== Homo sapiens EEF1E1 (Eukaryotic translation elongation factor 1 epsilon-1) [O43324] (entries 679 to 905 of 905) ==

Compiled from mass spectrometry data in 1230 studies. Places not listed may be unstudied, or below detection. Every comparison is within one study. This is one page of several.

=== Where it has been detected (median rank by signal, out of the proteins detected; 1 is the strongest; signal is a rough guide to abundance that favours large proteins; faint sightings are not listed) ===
- C-28/I2 cells | #2200 of 3800 (1 study)
- THP-1 cells (Homo sapiens with Mycobacterium marinum) | #2000 of 3100 (1 study)
- naive pluripotent stem cells | #2400 of 4300 (1 study)
- lung microvascular endothelial cells | #2500 of 4600 (1 study)
- choroid plexus organoids | #2900 of 6300 (1 study)
- regulatory T cells | #2000 of 3100 (1 study)
- proximal tubular epithelial cells | #2900 of 6400 (1 study)
- low-grade serous ovarian carcinoma cell lines | #2700 of 5500 (1 study)
- MAST109 cells | #3400 of 8700 (1 study)
- temporal lobe | #2300 of 3800 (1 study)
- valve interstitial cells | #3200 of 7600 (1 study)
- conventional CD4+ T cells | #2000 of 3000 (1 study)
- N/TERT-1 keratinocytes | #3100 of 6900 (1 study)
- hippocampal graft (Homo sapiens with Mus musculus) | #3300 of 7600 (1 study)
- 143B cells | #2500 of 4500 (1 study)
- HCCLM3 cells | #2900 of 5800 (1 study)
- NCI-H838 cells | #2100 of 3100 (1 study)
- fibroblasts (Homo sapiens with Murine respirovirus) | #3300 of 7300 (1 study)
- tumor-associated macrophages | #2600 of 4700 (2 studies, 1700 to 3500)
- myoblasts (Homo sapiens with Zika virus) | #2200 of 3300 (1 study)
- retinal pigment epithelium | #3200 of 7100 (1 study)
- interventricular septum | #2900 of 5400 (1 study)
- left atrium | #2800 of 5300 (1 study)
- low-grade serous ovarian cancer cells | #2300 of 3400 (1 study)
- cardiac microtissue | #2300 of 3300 (1 study)
- ovarian carcinoma | #2700 of 4400 (1 study)
- MRC-5 cells (Homo sapiens with Simian adenovirus Y25 with Severe acute respiratory syndrome coronavirus 2) | #3100 of 5900 (1 study)
- bronchoalveolar lavage fluid | #2700 of 4600 (1 study)
- urinary bladder | #2700 of 4600 (1 study)
- medulloblastoma tumor | #3700 of 8300 (1 study)
- cerebellum | #2600 of 3800 (2 studies, 2400 to 2700)
- AML blasts | #3100 of 5800 (2 studies, 2400 to 3900)
- soleus muscle | #2500 of 3600 (1 study)
- aortic smooth muscle cells | #3000 of 5300 (1 study)
- parietal cortex | #2500 of 3700 (1 study)
- 451Lu cells | #2600 of 4000 (1 study)
- aortic valve | #2600 of 3800 (1 study)
- tonsil | #3000 of 5000 (1 study)
- THP-1 macrophages (Homo sapiens with Vaccinia virus) | #3700 of 7200 (1 study)
- hippocampus | #2800 of 4100 (1 study)
- pleura | #3200 of 5500 (1 study)
- prefrontal cortex | #4000 of 8500 (1 study)
- temporal artery | #2900 of 4200 (1 study)
- VL-17A cells | #3600 of 6100 (1 study)
- PEO1 cells | #3700 of 6300 (1 study)
- HFFF2 cells (Homo sapiens with Human betaherpesvirus 5) | #3900 of 6800 (1 study)
- tumor | #3800 of 6200 (1 study)
- NCI-H929 cells | #4700 of 8500 (1 study)
- thoracic aorta | #4200 of 6800 (1 study)
- RC-K8 cells | #4500 of 7800 (1 study)
- midbrain organoids | #4100 of 6300 (1 study)
- HFFF2 cells | #4500 of 6700 (1 study)
- JJN-3 cells | #5100 of 8400 (1 study)
- metastatic pancreatic ductal adenocarcinoma tumor | #4800 of 7000 (1 study)
- renal proximal tubular epithelial cells (Homo sapiens with BK polyomavirus) | #5200 of 7500 (1 study)

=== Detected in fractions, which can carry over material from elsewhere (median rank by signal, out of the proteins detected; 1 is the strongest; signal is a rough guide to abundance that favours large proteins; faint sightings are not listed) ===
- HEK293 cells, polysome fractions 9-10 | #240 of 2900 (1 study)
- HEK293F cells, cytoplasm | #470 of 5700 (1 study)
- iPSC-derived cardiac fibroblast matrix, decellularized extracellular matrix | #490 of 5700 (1 study)
- Huh7 cells, polysomes | #230 of 990 (1 study)
- virions (Zaire ebolavirus with Homo sapiens) | #460 of 3300 (1 study)
- MDA-MB-231 cells, cytosol | #550 of 4200 (1 study)
- BLaER1 cells, chromatin | #590 of 4800 (1 study)
- NGP cells, plasma membrane | #640 of 5500 (1 study)
- Huh7 cells, polysomes (Homo sapiens with Zika virus) | #270 of 960 (1 study)
- HEK293 cells, Sarkosyl-soluble fraction | #550 of 3300 (1 study)
- IMR-90 cells, soluble fraction | #830 of 7100 (1 study)
- MIHA cells, extracellular vesicles | #440 of 1800 (1 study)
- HEK293T cells, SEC61b-positive ER membrane vesicles | #450 of 1700 (1 study)
- MIA PaCa-2 cells, membranes | #540 of 2300 (1 study)
- MDA-MB-231 cells, membranes | #740 of 4300 (1 study)
- RPMI 8226 cells, cell surface | #660 of 3400 (1 study)
- BEAS-2B cells, cytoplasm | #710 of 3800 (1 study)
- HEK293 cells, polysome fractions 11-20 | #570 of 2300 (1 study)
- HEK293 cells, cytosol | #720 of 3500 (1 study)
- HEK293F cells, sucrose cushion pellet | #560 of 2000 (1 study)
- IMR-90 cells, insoluble fraction | #1100 of 7300 (1 study)
- vascular smooth muscle cells, extracellular vesicles | #800 of 3900 (1 study)
- apoptotic bodies, extracellular vesicles | #620 of 2200 (1 study)
- engineered vascular tissue, soluble extract | #1200 of 8100 (1 study)
- engineered vascular tissue, ECM-enriched extract (guanidine) | #1200 of 7800 (1 study)
- Jurkat cells, extracellular vesicles | #900 of 4100 (2 studies, 690 to 1100)
- HEK293F cells, cytosol | #770 of 2900 (1 study)
- MDA-MB-231 cells, nucleus | #980 of 4600 (1 study)
- NCCIT cells, membranes | #850 of 3400 (1 study)
- SK-N-BE(2)-C cells, plasma membrane | #1000 of 4900 (1 study)
- HCT116 cells, cytoplasm | #840 of 3200 (1 study)
- iPSC-derived motor neurons, synaptosomes | #860 of 3300 (1 study)
- AMO-1 cells, cell surface | #830 of 3000 (2 studies, 710 to 950)
- HEK293F cells, microsomes | #910 of 3500 (1 study)
- MOLM-14 cells, extracellular vesicles | #820 of 2800 (1 study)
- L363 cells, cell surface | #850 of 3000 (1 study)
- 16HBE14o- cells, microvesicles | #990 of 3800 (1 study)
- HEK293T cells, microsomes | #1300 of 6400 (1 study)
- foreskin fibroblasts, cytoplasm | #1300 of 5900 (1 study)
- HEK293F cells, nucleus | #1200 of 5100 (1 study)
- U2OS cells, mitochondria-enriched membranes | #1100 of 3900 (1 study)
- fibroblasts, cytosol | #1400 of 6100 (1 study)
- HEK293 cells, soluble fraction | #1200 of 4300 (1 study)
- neuroblastoma xenograft, plasma membrane | #1200 of 4400 (1 study)
- A549 cells, early endosomes (Homo sapiens with Influenza A virus) | #1600 of 7400 (1 study)
- fibroblasts, cytosol (Homo sapiens with Murine respirovirus) | #1500 of 5900 (1 study)
- K562 cells, NP-40-soluble fraction | #1500 of 5400 (1 study)
- A549 cells, late endosomes (Homo sapiens with Influenza A virus) | #1900 of 7200 (1 study)

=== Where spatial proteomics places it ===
- cytosol | U2OS cells, NCI-H1568 cells, NCI-H1975 cells, NCI-H2009 cells, NCI-H727 cells
- nucleus | MRC-5 cells, HCT116 cells

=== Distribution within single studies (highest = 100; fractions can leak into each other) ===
- induced pluripotent stem cells 100, neural progenitor cells 42, cortical neurons 39
- RKO cells 100, HT-29 cells 63, induced pluripotent stem cells 51
- Caki-2 cells 100, ECRF24 cells 78, Caki-1 cells 64, ACHN cells 47, down to A-498 cells 32
- BV-173 cells cell surface 100, EBV B lymphoblastoid cells cell surface 60, SUP-B15 cells cell surface 56, RS4;11 cells cell surface 52, down to SEM cells cell surface 20
- HL-60 cells 100, SKM-1 cells 99, ME-1 cells 81, MOLM-13 cells 80, down to SIG-M5 cells 38
- TT cells 100, COR-L24 cells 68, KYSE-270 cells 56, SU.86.86 cells 27
- HEK293T cells 100, RPE1 cells 78, HCT116 cells 76, U2OS cells 48
- Panc 10.05 cells 100, AsPC-1 cells 79, HPAC cells 71, PANC-1 cells 51, down to SW1990 cells 28
- astrocytes 100, GIN8 cells 91, GIN31 cells 62, GIN28 cells 48
- fractions of neural stem cells: cytosol 100, whole 88, nucleus 44
- fractions of HEK293T cells: SEC61b-positive ER membrane vesicles 100, microsomes 17, whole 10
- fractions of MDA-MB-231 cells: blebbisomes 100, small extracellular vesicles 74, motile vesicles 53, large extracellular vesicles 40

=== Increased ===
- gemcitabine (20 nM, 24 h) vs untreated — human A375 melanoma cells — 1.9× (n=3)
- EBV infection (2 days) vs uninfected — primary B cells isolated from human peripheral blood and cultured — 1.4× (n=3)
- EBV infection (4 days) vs uninfected — primary B cells isolated from human peripheral blood and cultured — 1.5× (n=3)
- EBV infection (7 days) vs uninfected — primary B cells isolated from human peripheral blood and cultured — 1.3× (n=3)
- EBV infection (14 days) vs uninfected — primary B cells isolated from human peripheral blood and cultured — 1.4× (n=3)
- EBV infection (28 days) vs uninfected — primary B cells isolated from human peripheral blood and cultured — 1.4× (n=3)
- 7 days storage vs immediate processing, citrate tube — large extracellular vesicles isolated from blood plasma of healthy adults — 4.3× (n=3)
- SARS-CoV-2 infection (24 h) vs mock — human Calu-3 cells — 1.4× (n=3)
- 96 h after BCR stimulation vs before stimulation — primary chronic lymphocytic leukemia B cells from peripheral blood of patients, cultured ex vivo — 1.5× (n=6)
- colorectal adenocarcinoma vs matched benign colonic mucosa — colorectal adenocarcinoma tissue of colorectal cancer patients vs colonic mucosa of colorectal cancer patients — 1.7× (n=15)
- gefitinib-resistant HCC827/GR vs parental HCC827 — human HCC827 lung adenocarcinoma cells — 1.6× (n=3)
- HNF4A DNA-binding domain deletion vs wild type, at day 16 — immature hepatocytes (day 16 of differentiation) derived from human embryonic stem cells — 1.5× (n=4)
- Inflachromene (5 days) vs untreated — proliferative early-passage human IMR90 lung fibroblasts — 2.4× (n=3)
- hydrogen peroxide (2 h, lysed 24 h later) vs untreated — proliferative early-passage human IMR90 lung fibroblasts — 1.6× (n=3)
- ATG12 knockout vs wild type — day-12 induced neurons derived from human H9 embryonic stem cells — 1.3× (n=3)
- imatinib-resistant ImR vs parental K562, both drug-free — human K562 chronic myeloid leukemia cells and their imatinib-resistant derivative ImR — 2.6× (n=4)
- MALAT1 knockdown vs negative control — human LM3 hepatocellular carcinoma cells — 2× (n=3)
- classical Hodgkin lymphoma cells vs small lymphocytic lymphoma cells — laser-microdissected cells from FFPE lymph node tissue of a patient with composite lymphoma — 2.1× (n=4, technical repeats)
- doxycycline-induced CTTN knockdown vs uninduced — Mel-167 circulating melanoma tumor cell line with doxycycline-inducible CTTN shRNA — 1.8× (n=3)
- formalin-fixed paraffin-embedded vs fresh frozen preservation — WHO grade I meningioma tumour tissue from patients — 1.5× (n=8)
- LPS (100 ng/ml, 4 h) vs unstimulated — CD14+ monocytes purified from human peripheral blood and cultured 4 h in RPMI with 5% FCS — 2.1× (n=5)
- BCL2 inhibitor (72 h) vs DMSO — human high-grade serous ovarian cancer cells — 1.6× (n=3)
- day 59 duct-like organoids vs day 13 pancreatic progenitors — pancreatic cells differentiated in vitro from human embryonic stem cell line HUES8 — 1.3× (n=3)
- compound T (48 h) vs DMSO — human PC3 cells — 1.7× (n=3)
- 10 µM TBBPA vs DMSO (8 days) — in vitro differentiated human SGBS adipocytes — 1.5× (n=4)
- 2 days after wounding vs 1 day after wounding — full-thickness skin biopsies from leg wounds of healthy older adults — 1.3× (n=14)
- 7 days after wounding vs 1 day after wounding — full-thickness skin biopsies from leg wounds of healthy older adults — 1.7× (n=14)
- periprosthetic joint infection vs non-infectious arthroplasty failure — sonicate fluid from arthroplasty components removed at revision surgery from people — 1.8× (n=24)
- chronic vs acute stimulation at day 8 — in vitro stimulated primary human T cells — 1.5× (n=3)
- MVA infection (4 h) vs mock-infected (4 h) — PMA-differentiated human THP-1 macrophages — 1.3× (n=2)
- MVA infection (12 h) vs mock-infected (12 h) — PMA-differentiated human THP-1 macrophages — 1.8× (n=2)
- MVA infection with cytosine arabinoside (12 h) vs mock-infected (12 h) — PMA-differentiated human THP-1 macrophages — 1.8× (n=2)
- heat-inactivated MVA (12 h) vs mock-infected (12 h) — PMA-differentiated human THP-1 macrophages — 1.5× (n=2)
- TNF plus Smac mimetic plus IDN-6556 (7 h) vs untreated — culture supernatant of human U937 cells — 2.7× (n=4)
- DON plus prostratin vs untreated — human U937 promonocytic cells — 1.3× (n=3)

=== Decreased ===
- PeS-9 (4 µM, 48 h) vs DMSO vehicle — human 22Rv1 prostate cancer cells — 4.8× (n=3)
- adipogenic differentiation (14 days) vs undifferentiated — human bone marrow-derived mesenchymal stromal cells expanded in culture — 2.3× (n=5)
- cortical organoids (IDMA medium) vs undifferentiated iPSCs — 10-week cortical organoids differentiated from human induced pluripotent stem cells vs human induced pluripotent stem cells (UCLiOO017-A-1 line) — 1.7× (n=3)
- 30 days of differentiation vs undifferentiated stem cells — human neocortex-derived neuroepithelial stem cell cultures — 1.7× (n=3)
- 60 days of differentiation vs undifferentiated stem cells — human neocortex-derived neuroepithelial stem cell cultures — 2.2× (n=3)
- 90 days of differentiation vs undifferentiated stem cells — human neocortex-derived neuroepithelial stem cell cultures — 4.6× (n=3)
- neoplastic parenchyma vs histologically healthy acinar parenchyma — microdissected parenchymal regions of pancreas from pancreatic ductal adenocarcinoma patients — 1.7× (n=9)
- cerebral amyloid angiopathy vs non-demented controls (Braak 0-3) — frontal cortex tissue homogenates from human donors — 1.6× (n=5)
- day 12 of hepatogenic differentiation vs day 0 undifferentiated — human induced pluripotent stem cells undergoing hepatogenic differentiation — 2.4× (n=4)
- day 12 of HC3X differentiation vs day 0 undifferentiated — human induced pluripotent stem cells undergoing hepatogenic differentiation — 2.3× (n=4)
- day 20 of HC3X differentiation vs day 0 undifferentiated — human induced pluripotent stem cells undergoing hepatogenic differentiation — 2.3× (n=4)
- 50 µM mitragynine (24 h) vs DMSO vehicle — human HT-29 colorectal adenocarcinoma cells — 1.6× (n=5)
- induced hepatocytes vs iPSCs, both control — induced hepatocytes differentiated from human iPSCs in culture vs human induced pluripotent stem cells — 2.3× (n=5)
- day 1 vs day 0 of neuronal differentiation — H9 human embryonic stem cells differentiating into induced neurons by NGN2 induction — 1.3× (n=2)
- day 2 vs day 0 of neuronal differentiation — H9 human embryonic stem cells differentiating into induced neurons by NGN2 induction — 1.5× (n=2)
- day 4 vs day 0 of neuronal differentiation — H9 human embryonic stem cells differentiating into induced neurons by NGN2 induction — 1.5× (n=2)
- day 6 vs day 0 of neuronal differentiation — H9 human embryonic stem cells differentiating into induced neurons by NGN2 induction — 1.7× (n=2); this study has 3 more such comparisons
- 9 days of differentiation vs undifferentiated iPSCs — human iPSC-derived NGN2-induced glial-free excitatory neurons (igNeurons) differentiated from iPSCs — 1.6× (n=3)
- day 17 of differentiation vs day 0 — human induced pluripotent stem cells differentiated into keratinocytes in culture — 1.5× (n=5)
- day 7 of neuronal differentiation vs undifferentiated iPSCs — human KOLF2.1J iPSCs differentiated into neurons in culture — 1.6× (n=5)
- day 5 vs day 0 of doxycycline-induced NGN3 differentiation — human NGN3-inducible iPSC-derived neurons (NGN3m line) differentiated in culture — 1.5× (n=3)
- day 4 of differentiation vs day 0 iPSCs — human Ff-I01 iPSCs differentiated into hepatocyte-like cells in 2D culture — 1.4× (n=2)
- day 7 of differentiation vs day 0 iPSCs — human Ff-I01 iPSCs differentiated into hepatocyte-like cells in 2D culture — 2.4× (n=3)
- day 9 of differentiation vs day 0 iPSCs — human Ff-I01 iPSCs differentiated into hepatocyte-like cells in 2D culture — 2.4× (n=3)
- day 11 of differentiation vs day 0 iPSCs — human Ff-I01 iPSCs differentiated into hepatocyte-like cells in 2D culture — 2.6× (n=3); this study has 3 more such comparisons
- hepatocellular carcinoma vs intrahepatic cholangiocarcinoma on normal liver — fresh-frozen tumour tissue from patients with liver or bile duct cancers — 2× (n=6)
- CL1-5 cell line vs CL1-0 cell line — membrane proteins from human lung adenocarcinoma cell lines — quantified only in CL1-0 (n=3)
- co-culture with neural progenitor cells vs spheroids alone — human MCF-7 breast cancer cells FACS-sorted from 3D spheroids — 1.3× (n=4)
- neural progenitor cells vs pluripotent stem cells — neural progenitor cells differentiated from human induced pluripotent stem cells vs human induced pluripotent stem cells — 2.2× (n=6)
- day 120 vs day 40 in hSYN1::dTomato+ neurons — hSYN1::dTomato-positive cells FACS-sorted from telencephalic organoids grown from human H9 dual reporter stem cells — 1.4× (n=3)
- pancreatic ductal adenocarcinoma vs normal — formalin-fixed paraffin-embedded pancreas tissue from people — 1.9× (n=9)
- 500 nM brequinar (7 days) vs DMSO — human PaTu-8902 pancreatic cancer cells — 1.8× (n=3)
- 5 uM brequinar (7 days) vs DMSO — human PaTu-8902 pancreatic cancer cells — 1.4× (n=3)
- fragile X syndrome vs control — neurons differentiated from human pluripotent stem cells — 1.7× (n=4)
- differentiated vs undifferentiated, wild type — human SH-SY5Y neuroblastoma cells — 1.5× (n=3)

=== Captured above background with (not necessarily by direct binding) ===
- NCAP-GFP-His pull-down vs GFP-His alone, both after 100 µM arsenite for 1 h — anti-His pull-downs from human A549 lung carcinoma cells transfected with GFP-His-tagged constructs — 3.3× (n=3)
- p62 pull-down vs IgG control, untreated cells — anti-p62 immunoprecipitates from human A549 cells vs IgG control immunoprecipitates from human A549 cells — 12× (n=4)
- IL-12alpha co-IP vs empty vector, both UV-irradiated — co-immunoprecipitates from transfected human cells — 4.6× (n=3)
- IL-23alpha co-IP vs empty vector, both UV-irradiated — co-immunoprecipitates from transfected human cells — 6.1× (n=3)
- NDUFAF5-HA pull-down vs mock — anti-HA pull-downs from cultured human cells — quantified only in NDUFAF5-HA (n=5)
- ADAR1 p150 wild-type bait vs GFP control bait, no interferon — tagged-bait pull-downs from human Flp-In T-REx 293 cells — quantified only in p150 WT untreated (n=2)
- ADAR1 p110 EAA mutant bait vs GFP control bait, no interferon — tagged-bait pull-downs from human Flp-In T-REx 293 cells — quantified only in p110 EAA untreated (n=3)
- ADAR1 p150 EAA mutant bait vs GFP control bait, no interferon — tagged-bait pull-downs from human Flp-In T-REx 293 cells — quantified only in p150 EAA untreated (n=3)
- APEX2-ULK1 vs APEX2 alone, both with non-targeting siRNA — APEX2 proximity-labelling streptavidin pull-downs from human HEK293 Flp-In T-REx cells — 4.2× (n=3)
- APEX2-ULK1 vs APEX2 alone, both with FIP200 siRNA — APEX2 proximity-labelling streptavidin pull-downs from human HEK293 Flp-In T-REx cells — 2.9× (n=3)
- anti-TOMM20 antibody vs control IgG — antibody-guided proximity-labeling pull-downs from human HEK293T cells — 7× (n=3)
- APEX2-SEC24A vs APEX2 alone, in TECPR2 mutant cells — human 293T cells expressing APEX2 alone or APEX2-tagged ER exit site components — 2× (n=4)
- anti-GFP vs anti-IgG pull-down, cells expressing GFP — immunoprecipitates from human HEK293T cells — quantified only in anti-GFP, GFP (n=3)
- anti-HIC1 pull-down vs IgG control pull-down at 24 h — induced regulatory T cells differentiated in culture from human umbilical cord blood CD4+ T cells — 50× (n=9)
- anti-DCAF1 pull-down vs IgG pull-down, VPR08 (150)-treated cells — immunoprecipitates from human JJN3 myeloma cells — 2× (n=3)
- anti-DCAF1 pull-down vs IgG pull-down, VPR08 (300)-treated cells — immunoprecipitates from human JJN3 myeloma cells — 2.2× (n=3)
- anti-BOLL pull-down vs IgG control pull-down — immunoprecipitates from oocyte-like cells differentiated from human H9 embryonic stem cells with BMP4 and BOLL overexpression — 26× (n=2)
- mouse anti-ITM2B pull-down vs mouse IgG control — anti-ITM2B immunoprecipitates from post-mortem human retina — 5× (n=3, technical repeats)
- StcE E447D pull-down vs unenriched lysate — StcE E447D mucin pull-downs from human SK-BR-3 breast cancer cell lysate vs human SK-BR-3 breast cancer cell lysate — 16× (n=3)
- G3BP1-APEX vs NES-APEX pull-down, both with QUMA-1 and arsenate stress — streptavidin pull-downs of APEX-biotinylated proteins from tetracycline-induced human U2OS cells under sodium arsenate stress — 2.8× (n=4)
- APEX2-ULK1 wild type vs APEX2 alone, both tethered to mitochondria — APEX2 proximity-labelling streptavidin pull-downs from human U2OS Flp-In T-REx cells expressing mitochondria-anchored FRB-FIS1 — 4× (n=3)

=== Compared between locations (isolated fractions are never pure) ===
- nucleus vs cytosol, resting cells — Homo sapiens CD4+ T cells — 3.4× lower (n=3)
- membrane/organelle fraction vs cytosol, resting cells — Homo sapiens CD4+ T cells — 2.7× lower (n=3)
- nucleus vs cytoplasm in mock-infected cells — Homo sapiens cultured cells — 2.5× lower (n=4)
- supermeres vs extracellular vesicle pellet, 3D culture — conditioned medium of human DiFi colorectal cancer cells — quantified only in EV pellet 3D (n=3)
- embryonic stem cells vs foreskin fibroblasts — Homo sapiens — 1.7× higher (n=3)
- fibroblasts vs embryonic stem cells — Homo sapiens — 1.7× lower (n=3)
- nuclear vs cytoplasmic fraction, mock-infected — Homo sapiens foreskin fibroblasts — 2.2× lower (n=3)
- plasma membrane vs crude membrane in hCMEC/D3 cells — Homo sapiens hCMEC/D3 cells — 1.7× lower (n=3)
- nuclear fraction vs cytoplasmic fraction — Homo sapiens HEK293F cells — 2.7× lower (n=4)
- microsomes vs cell lysate — human HEK293T cells expressing cleavable epitope-tagged REEP5 — 1.5× higher (n=3)
- microsomes vs cell lysate — human HEK293T cells expressing cleavable epitope-tagged SEC61b — 1.6× higher (n=3)
- Huh-7 Lunet hepatoma cells vs HEK293 cells — Homo sapiens — 2.4× lower (n=4)
- 30,000 g pellet vs 10,000 g pellet — extracellular vesicles from conditioned medium of human Jurkat cells — 1.7× lower (n=3)
- liver sinusoidal endothelial cells vs hepatocytes — Homo sapiens — 3.9× higher (n=3)
- nucleus vs whole cell input — human neural stem cells — 2× lower (n=4)
- nucleus vs cytosol — human neural stem cells — 2.3× lower (n=4)
- RKO cells vs iPSCs — Homo sapiens — 2× higher (n=3)
- SCC-25 cells vs HSC-6 cells — Homo sapiens — 2.3× lower (n=3)
- small membrane-bound remnants vs cell lysate — human SW480 colorectal cancer cells — 3.2× higher (n=3)